# Homo sapiens RAB6D Ras-related protein Rab-6D [Q53S08]

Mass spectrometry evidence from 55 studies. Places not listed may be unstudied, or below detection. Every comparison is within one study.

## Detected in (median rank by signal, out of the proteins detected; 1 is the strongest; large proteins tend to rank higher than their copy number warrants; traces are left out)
* myotubes: rank 790 of 4800 (1 study)
* meibomian gland carcinoma cells: rank 860 of 3800 (1 study)
* pheochromocytoma cells: rank 1200 of 3600 (1 study)
* frontal cortex: rank 1500 of 5300 (2 studies, 660 to 2300)
* endometrium: rank 1400 of 4000 (1 study)
* medulla oblongata: rank 1400 of 2900 (1 study)
* PANC-1 cells: rank 2300 of 7600 (2 studies, 790 to 3800)
* MCF7-TR cells: rank 1500 of 3100 (1 study)
* fibroblasts: rank 2500 of 7600 (1 study)
* pluripotent stem cells: rank 2200 of 5600 (1 study)
* mammary xenograft tumor (Homo sapiens with Mus musculus): rank 2600 of 8100 (1 study)
* occipital cortex: rank 1900 of 3800 (1 study)
* hippocampus: rank 2200 of 5300 (1 study)
* lung microvascular endothelial cells: rank 2100 of 4600 (1 study)
* pancreatic duct-like organoids: rank 2000 of 4200 (1 study)
* CA1 region of hippocampus: rank 2300 of 5300 (1 study)
* high-grade glioma: rank 2200 of 4600 (1 study)
* cerebellum: rank 2100 of 3900 (1 study)
* MCF7 cells: rank 2500 of 5700 (4 studies, 1700 to 4600)
* brain: rank 2100 of 3800 (1 study)
* BEAS-2B cells: rank 1800 of 2600 (1 study)
* liver: rank 2800 of 6600 (2 studies, 2500 to 3200)
* placenta barrier model: rank 3000 of 7000 (1 study)
* placental villi: rank 2000 of 3200 (1 study)
* N/TERT-1 keratinocytes: rank 2900 of 6900 (1 study)
* glioblastoma stem cells: rank 2100 of 3400 (1 study)
* kidney organoids: rank 2100 of 3500 (1 study)
* naive pluripotent stem cells: rank 2400 of 4300 (1 study)
* differentiated neural progenitor cells: rank 2800 of 5900 (1 study)
* parietal cortex: rank 2300 of 3700 (1 study)
* temporal lobe: rank 2400 of 3800 (1 study)
* cultured breast cell line: rank 3300 of 6900 (1 study)
* placental villi (Homo sapiens with Zika virus): rank 2200 of 3200 (1 study)
* perirhinal cortex: rank 2800 of 4900 (1 study)
* CuFi-5 cells: rank 2400 of 3700 (1 study)
* aortic smooth muscle cells: rank 3100 of 5300 (1 study)
* Jurkat cells: rank 3900 of 8000 (2 studies, 3400 to 4300)
* K562 cells: rank 3900 of 7300 (4 studies, 2200 to 4300)
* entorhinal cortex: rank 3300 of 4800 (1 study)
* white matter: rank 4300 of 6900 (1 study)
* HEK293 cells: rank 4800 of 8500 (2 studies, 3900 to 5700)
* colon cancer cells: rank 4300 of 6100 (1 study)
* HT-1080 cells: rank 5000 of 8500 (2 studies, 4600 to 5500)

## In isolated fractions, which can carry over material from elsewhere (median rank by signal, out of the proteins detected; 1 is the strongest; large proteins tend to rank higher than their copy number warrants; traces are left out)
* platelets, secretome: rank 290 of 1900 (1 study)
* NLF cells, plasma membrane: rank 510 of 4300 (1 study)
* SK-N-AS cells, plasma membrane: rank 510 of 4400 (1 study)
* HEK293T cells, SEC61b-positive ER membrane vesicles: rank 380 of 1700 (1 study)
* SH-SY5Y cells, plasma membrane: rank 800 of 4600 (1 study)
* NGP cells, plasma membrane: rank 930 of 5500 (1 study)
* engineered vascular tissue, soluble extract: rank 1100 of 8100 (1 study)
* engineered vascular tissue, ECM-enriched extract (guanidine): rank 1200 of 7800 (1 study)
* HEK293T cells, microsomes: rank 1200 of 5600 (1 study)
* NBL-S cells, plasma membrane: rank 1200 of 4800 (1 study)
* neuroblastoma xenograft, plasma membrane: rank 1200 of 4300 (1 study)

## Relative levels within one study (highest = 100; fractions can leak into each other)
* fractions of HEK293T cells: REEP5-positive ER membrane vesicles 100, microsomes 23, whole 8
* fractions of HEK293T cells: SEC61b-positive ER membrane vesicles 100, microsomes 43, whole 17
* fractions of MDA-MB-231 cells: large extracellular vesicles 100, small extracellular vesicles 12, blebbisomes 5, motile vesicles 5

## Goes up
* hypoxia (1% O2, 1 week) vs normoxia (21% O2) — human HEK293 wild-type cells — 2.5-fold (n=3)
* ATP6V1E1 knockdown vs non-targeting control — lysosomes isolated by Lyso-IP from human K562 CRISPRi cells (total lysosomal extract) — 1.4-fold (n=3)
* TGF-β1 (10 days) vs untreated — human MCF10A cells — 1.5-fold (n=2)
* long-term estrogen deprivation vs parental regular medium — human MCF7 breast cancer cells — 1.7-fold (n=3)
* formalin-fixed paraffin-embedded vs fresh frozen preservation — WHO grade I meningioma tumour tissue from patients — 4.3-fold (n=8)
* BCL2 inhibitor (72 h) vs DMSO — human high-grade serous ovarian cancer cells — 2-fold (n=3)

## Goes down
* Zika virus infection vs mock, in empty-vector control cells — human Huh7.5 hepatoma cells transduced with lentivirus — quantified only in control mock (n=4)
* day 10 vs day 1 of differentiation, without IGF1 — primary human myotubes differentiated in culture from skeletal muscle myoblasts in serum-free medium — 5.4-fold (n=4)
* day 10 vs day 1 of differentiation, with IGF1 — primary human myotubes differentiated in culture from skeletal muscle myoblasts in serum-free medium — 4.6-fold (n=4)

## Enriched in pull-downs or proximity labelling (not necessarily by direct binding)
* SLC12A6 pull-down vs GFP-SH control pull-down — Strep-Tactin pull-downs from human HEK293 cells with doxycycline-induced tagged protein expression — quantified only in SLC12A6 bait (n=2)

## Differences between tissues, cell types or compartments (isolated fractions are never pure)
* microsomes vs cell lysate — human HEK293T cells expressing cleavable epitope-tagged REEP5 — 2.5-fold higher (n=3)
* microsomes vs cell lysate — human HEK293T cells expressing cleavable epitope-tagged SEC61b — 2.3-fold higher (n=3)
* MoVes vs small EVs — extracellular vesicles from human MDA-MB-231 breast cancer cells — 2.5-fold lower (n=3)
* small extracellular vesicles vs cell lysate — human SW480 colorectal cancer cells — 9.3-fold higher (n=3)
* large extracellular vesicles vs cell lysate — human SW480 colorectal cancer cells — 5.8-fold higher (n=3)